Eif5b Eukaryotic translation initiation factor 5B in Mus musculus (entries 1 to 219 of 439)

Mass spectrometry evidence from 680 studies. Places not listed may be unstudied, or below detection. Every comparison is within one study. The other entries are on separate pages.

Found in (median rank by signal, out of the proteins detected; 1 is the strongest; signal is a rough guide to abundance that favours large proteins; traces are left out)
NSC-34 cells — #95 of 6300 (1 study)
E0771 cells — #97 of 6000 (1 study)
B16-F10 cells — #120 of 7400 (1 study)
embryo head — #120 of 7400 (1 study)
KPK cells — #98 of 3700 (1 study)
MH22a cells — #140 of 6300 (1 study)
midbrain — #130 of 5100 (1 study)
KP-1 cells — #120 of 3600 (1 study)
ML-1 cells — #190 of 7000 (1 study)
lymph node T cells — #200 of 7000 (1 study)
reticulocytes — #110 of 2000 (1 study)
spermatocytes — #210 of 7000 (1 study)
pancreatic cancer cells — #240 of 7100 (1 study)
spermatogonia — #250 of 5900 (2 studies, 130 to 370)
cortical astrocytes — #270 of 6500 (1 study)
cardiac endothelial cells — #170 of 2100 (1 study)
lens fiber cells — #190 of 2300 (1 study)
B16 cells — #320 of 5600 (1 study)
N9 microglia — #360 of 6300 (1 study)
blood progenitor cells — #410 of 8300 (1 study)
LLC cells — #340 of 5500 (1 study)
hepatoma cells — #430 of 8600 (1 study)
MutuDC cells — #420 of 6400 (1 study)
lacrimal gland — #210 of 1500 (1 study)
Th2 cells — #490 of 7200 (2 studies, 370 to 610)
lens — #320 of 3100 (2 studies, 200 to 450)
lung fibroblasts — #520 of 7100 (1 study)
Ba/F3 cells — #440 of 4900 (3 studies, 270 to 770)
activated CD4+ T cells — #430 of 4600 (2 studies, 380 to 470)
fibroblasts — #500 of 6400 (2 studies, 370 to 640)
LM3 cells — #500 of 5800 (1 study)
liver sinusoidal endothelial cells — #530 of 6500 (1 study)
activated B cells — #580 of 7800 (2 studies, 560 to 610)
spinal cord neural stem cells — #510 of 5400 (1 study)
Pfa1 cells — #450 of 4100 (1 study)
pancreas — #490 of 4800 (4 studies, 68 to 580)
diaphragm — #560 of 6100 (1 study)
colon epithelial cells — #550 of 5800 (4 studies, 370 to 1400)
Th17 cells — #500 of 4600 (2 studies, 250 to 740)
pericytes — #550 of 5000 (1 study)
gastruloids — #550 of 5000 (1 study)
anterior presomitic mesoderm — #700 of 7500 (1 study)
C2C12 cells — #640 of 6100 (2 studies, 470 to 810)
head — #630 of 5800 (1 study)
posterior presomitic mesoderm — #720 of 7400 (1 study)
IMG microglial cells — #740 of 7700 (2 studies, 670 to 810)
somites — #730 of 7500 (1 study)
embryonic stem cells — #600 of 4900 (26 studies, middle half 520 to 920)
skin fibroblasts — #630 of 5400 (1 study)
colon epithelium (Mus musculus with Citrobacter rodentium) — #680 of 6300 (1 study)
CLU177 cells — #550 of 4100 (1 study)
cortical neurons (Mus musculus with West Nile virus) — #610 of 4800 (1 study)
TtT/GF cells — #390 of 2000 (1 study)
lung tumor-derived cells — #380 of 1800 (1 study)
CGR8 cells — #700 of 6000 (1 study)
cytotoxic T cells — #750 of 6600 (5 studies, 640 to 870)
iKras PDAC cells — #670 of 5100 (1 study)
submandibular gland — #590 of 3900 (1 study)
AML cells — #720 of 5600 (1 study)
NIH-3T3 cells — #650 of 4600 (8 studies, middle half 600 to 750)
BMA3.1A7 cells — #720 of 5500 (1 study)
muscle satellite cells — #510 of 2700 (1 study)
activated splenocytes — #700 of 5000 (1 study)
mIMCD-3 cells — #720 of 5100 (2 studies, 660 to 770)
tenocytes — #800 of 6200 (1 study)
pancreatic cancer organoids — #730 of 5100 (1 study)
AML12 cells — #670 of 4100 (3 studies, 480 to 1000)
cardiac outflow tract — #840 of 6200 (1 study)
spinal cord stem cell cultures — #750 of 4900 (1 study)
preosteoclasts — #800 of 5600 (1 study)
neural stem cells — #680 of 4000 (3 studies, 560 to 1200)
naive CD8+ T cells — #750 of 4700 (2 studies, 400 to 1100)
bone marrow inflammatory monocytes — #900 of 6700 (1 study)
alveolar macrophages — #700 of 4000 (1 study)
fetal liver HSPCs — #680 of 3800 (1 study)
MPC3 cells — #560 of 2500 (1 study)
BV-2 cells — #870 of 6000 (5 studies, 290 to 1300)
RAW264.7 cells — #790 of 4900 (5 studies, 280 to 1100)
preCFU-E bone marrow progenitors — #770 of 4400 (1 study)
Hoxb8 progenitor cells — #800 of 4800 (1 study)
round spermatids — #920 of 6100 (2 studies, 570 to 1300)
forebrain — #1000 of 7600 (1 study)
MEF cells — #850 of 5100 (1 study)
gastric epithelial cells — #800 of 4400 (1 study)
Neuro-2a cells — #870 of 5200 (4 studies, 680 to 1100)
lineage-negative bone marrow cells — #760 of 4000 (1 study)
CD8+ T cells — #970 of 6500 (15 studies, middle half 480 to 1400)
NCU10K cells — #740 of 3600 (1 study)
Paneth cells (Mus musculus with Salmonella enterica) — #840 of 4600 (1 study)
embryonic fibroblasts — #860 of 4800 (26 studies, middle half 580 to 1100)
intestinal organoids — #840 of 4600 (3 studies, 730 to 1800)
kidney medullary cells — #820 of 4200 (1 study)
lung adenocarcinoma cells — #940 of 5500 (1 study)
T-cell blasts — #820 of 4100 (1 study)
abscess interface (Mus musculus with Staphylococcus aureus) — #600 of 2200 (1 study)
CD4+ T cells — #1000 of 6600 (8 studies, middle half 890 to 1400)
Y1 cells — #760 of 3400 (1 study)
spleen B cells — #1000 of 5900 (2 studies, 980 to 1000)
kidney abscess (Mus musculus with Staphylococcus aureus) — #600 of 2100 (1 study)
RAW264.7 cells (Mus musculus with Streptococcus suis) — #700 of 2800 (1 study)
leukemia stem cells — #1000 of 6100 (2 studies, 670 to 1400)
preMegE bone marrow progenitors — #860 of 4200 (1 study)
tendon — #720 of 3000 (2 studies, 42 to 1400)
neural progenitor cells — #910 of 4600 (2 studies, 740 to 1100)
Paneth cells — #910 of 4600 (1 study)
γδT17 cells — #1000 of 6100 (1 study)
T cells — #1100 of 6100 (3 studies, 910 to 1500)
cancer-associated fibroblasts — #1000 of 5500 (1 study)
8-cell embryo — #850 of 3900 (2 studies, 760 to 930)
primary myoblasts — #970 of 5000 (2 studies, 960 to 980)
glomeruli — #1400 of 9700 (1 study)
pluripotent stem cells — #1200 of 7000 (1 study)
J774A.1 cells — #1100 of 5900 (1 study)
spleen — #1100 of 6300 (12 studies, middle half 830 to 1400)
paw skin — #1200 of 6900 (2 studies, 1100 to 1200)
B cells — #1100 of 6000 (3 studies, 230 to 1400)
bone marrow pro/pre-B cells — #910 of 4200 (1 study)
C2C12 myoblasts — #580 of 1700 (1 study)
blastocyst — #940 of 4300 (4 studies, 770 to 1200)
natural killer cells — #970 of 4600 (2 studies, 790 to 1200)
podocytes — #1100 of 5500 (2 studies, 660 to 1500)
sublingual gland — #910 of 3900 (1 study)
kidney cortex — #610 of 1800 (1 study)
osteoclasts — #860 of 3400 (1 study)
hepatocytes — #1100 of 5300 (4 studies, 540 to 2000)
neocortex — #1100 of 5100 (1 study)
bone marrow — #1200 of 6200 (3 studies, 860 to 1900)
small cell lung cancer cells — #1100 of 5700 (1 study)
thymus — #1300 of 7800 (3 studies, 1200 to 1900)
immortalized bone marrow-derived macrophages — #990 of 4400 (5 studies, 530 to 1200)
cortical projection neurons — #570 of 1400 (1 study)
embryonic cerebral cortex — #1200 of 6200 (2 studies, 710 to 1700)
nucleus pulposus — #1000 of 4300 (1 study)
MIN6 cells — #1200 of 5600 (2 studies, 810 to 1500)
cultured microglia — #1300 of 7000 (1 study)
mast cells — #1300 of 6600 (1 study)
calvarial osteoblasts — #1100 of 4800 (1 study)
bone marrow-derived macrophages — #940 of 3600 (13 studies, middle half 650 to 1100)
bone marrow neutrophils — #1000 of 4000 (3 studies, 570 to 2400)
reprogrammed hepatocytes — #980 of 3800 (1 study)
hematopoietic progenitor cells — #1300 of 6600 (1 study)
pancreatic islets — #1200 of 5900 (5 studies, 660 to 2300)
spinal cord macrophages — #1500 of 8400 (1 study)
monocytic MDSCs — #710 of 1900 (1 study)
macrophages — #1200 of 5500 (2 studies, 1100 to 1400)
adipose tissue — #1400 of 6500 (1 study)
embryo — #1200 of 5400 (2 studies, 620 to 1900)
hippocampal neurons — #1400 of 7300 (2 studies, 1000 to 1900)
bone marrow monocytes — #1100 of 4100 (1 study)
inhibitory forebrain neurons — #1000 of 3800 (1 study)
jejunum — #1300 of 5400 (3 studies, 1200 to 3300)
Hoxb8-FL cells — #880 of 2600 (1 study)
bEnd.3 cells — #1300 of 5300 (2 studies, 740 to 1800)
RIL-175 cells — #750 of 1900 (1 study)
glomerulus — #1200 of 5100 (4 studies, 700 to 3400)
tail tendon — #850 of 2300 (1 study)
small intestine epithelium — #1200 of 4200 (2 studies, 710 to 1600)
ileum — #1400 of 6100 (1 study)
immortalized macrophages — #1100 of 3400 (2 studies, 970 to 1100)
CT26 cells — #830 of 2100 (1 study)
testis — #1300 of 5200 (9 studies, middle half 840 to 1500)
naive CD4+ T cells — #1100 of 3500 (4 studies, 940 to 2200)
Hoxb8-derived macrophages — #1300 of 5100 (2 studies, 1000 to 1600)
thalamus — #1700 of 8800 (1 study)
large intestine — #1600 of 7300 (1 study)
late 2-cell embryo — #1400 of 5200 (2 studies, 1300 to 1400)
blood basophils — #1200 of 3700 (1 study)
colon (Mus musculus with Citrobacter rodentium) — #1300 of 4700 (1 study)
mammary tumor cells — #1000 of 2800 (2 studies, 860 to 1200)
brainstem — #1400 of 5000 (2 studies, 640 to 2100)
liver — #1300 of 4800 (85 studies, middle half 950 to 1600)
pancreatic epithelial cells — #1400 of 5400 (1 study)
forebrain excitatory neurons — #1300 of 4700 (1 study)
glomerular endothelial cells — #1200 of 4000 (1 study)
mammary xenograft tumor (Homo sapiens with Mus musculus) — #1800 of 8100 (1 study)
splenic red pulp macrophages — #1600 of 6400 (1 study)
proximal colon — #1500 of 5900 (1 study)
MII oocytes — #1500 of 5200 (3 studies, 1200 to 2000)
4-cell embryo — #930 of 2000 (3 studies, 900 to 1200)
distal colon — #1600 of 6000 (1 study)
lung tumor — #1400 of 5000 (2 studies, 1300 to 1600)
marginal zone B cells — #1400 of 4900 (1 study)
splenic marginal zone B cells — #1400 of 4900 (1 study)
peritoneal exudate cells — #1400 of 4700 (1 study)
cortical cultures — #1100 of 2700 (2 studies, 760 to 1400)
ovary — #1700 of 6900 (2 studies, 1400 to 2000)
3T3-L1 adipocytes — #1100 of 3000 (1 study)
oocytes and preimplantation embryos — #1100 of 2600 (1 study)
bone marrow-derived macrophages (Mus musculus with Mycobacterium avium) — #970 of 2100 (1 study)
primary hepatocytes — #1500 of 4900 (2 studies, 1200 to 1700)
stomach — #1900 of 7700 (3 studies, 1300 to 2500)
thoracic aorta — #1900 of 7900 (1 study)
muscle-tendon junction — #1200 of 3400 (1 study)
skin — #1600 of 5500 (2 studies, 1500 to 1700)
bone marrow-derived dendritic cells — #1100 of 2900 (2 studies, 1100 to 1200)
dorsal root ganglion — #1900 of 7900 (3 studies, 1300 to 2600)
heart left ventricle — #1500 of 4600 (4 studies, 640 to 1800)
oocytes — #1300 of 3600 (4 studies, 880 to 2300)
back skin — #1300 of 3600 (1 study)
cecum — #1400 of 4200 (1 study)
cortical neurons — #1600 of 5500 (7 studies, 300 to 2100)
Pfa1 embryonic fibroblasts — #950 of 1900 (1 study)
primary neurons — #2100 of 9200 (1 study)
Hepa 1-6 cells — #1700 of 6100 (2 studies, 620 to 2800)
peritoneal mast cells — #1500 of 4700 (1 study)
activated T cells — #1000 of 2300 (1 study)
lymph node fibroblastic reticular cells — #1100 of 2800 (1 study)
small intestine — #1700 of 6000 (2 studies, 1000 to 2300)
cardiomyocytes — #1700 of 5800 (2 studies, 820 to 2500)
muscle stem cells — #1700 of 5900 (2 studies, 570 to 2800)
gonadal white adipocytes — #2000 of 7600 (1 study)
intestinal epithelial cells — #1900 of 7300 (1 study)
neural retina — #1800 of 6200 (2 studies, 1500 to 2000)
gonadal adipose tissue — #1800 of 6400 (1 study)
colon — #1500 of 4400 (8 studies, middle half 1300 to 1600)
late 1-cell embryo — #1600 of 5200 (2 studies, 1500 to 1800)
nucleus accumbens — #1700 of 5400 (1 study)
colonic mucus — #890 of 1500 (1 study)
mesangial cells — #1300 of 3500 (1 study)